## Prothrombin (F2) in Macaca mulatta

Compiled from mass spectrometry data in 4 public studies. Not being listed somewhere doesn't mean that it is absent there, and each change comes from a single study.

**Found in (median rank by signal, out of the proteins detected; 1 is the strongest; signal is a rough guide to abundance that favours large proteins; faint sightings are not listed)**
cerebrospinal fluid  no. 110 of 750 (1 study)
femoral vein  no. 470 of 3300 (1 study)
seminal plasma  no. 570 of 1600 (1 study)
skeletal muscle  no. 690 of 2000 (1 study)
lung  no. 1200 of 6200 (1 study)
femoral artery  no. 940 of 3500 (1 study)
ovary  no. 1100 of 4400 (1 study)
uterus  no. 1200 of 4800 (1 study)
aortic arch  no. 1300 of 4800 (1 study)
carotid artery  no. 1400 of 4500 (1 study)
kidney  no. 1700 of 5900 (1 study)
facial skin  no. 1300 of 3400 (1 study)
skin of back  no. 1700 of 5300 (1 study)
liver  no. 1700 of 4900 (1 study)
cecum  no. 2300 of 6500 (1 study)
adrenal gland  no. 2600 of 7100 (1 study)
stomach  no. 2600 of 6600 (1 study)
thyroid gland  no. 2300 of 5000 (1 study)
fallopian tube  no. 2800 of 6400 (1 study)
pituitary gland  no. 3000 of 7200 (1 study)
heart  no. 2200 of 3300 (1 study)
ileocecum  no. 3200 of 5300 (1 study)
thymus  no. 3700 of 6800 (1 study)
spleen  no. 3800 of 6400 (1 study)
pancreas  no. 3400 of 5300 (1 study)

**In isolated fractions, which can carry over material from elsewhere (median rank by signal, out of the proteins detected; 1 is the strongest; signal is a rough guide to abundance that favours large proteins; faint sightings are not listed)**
amniotic fluid, depleted of abundant proteins  no. 160 of 1300 (1 study)

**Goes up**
gestation day 135 vs day 85 [albumin-depleted amniotic fluid from pregnant rhesus macaques]: 1.5× (n=7)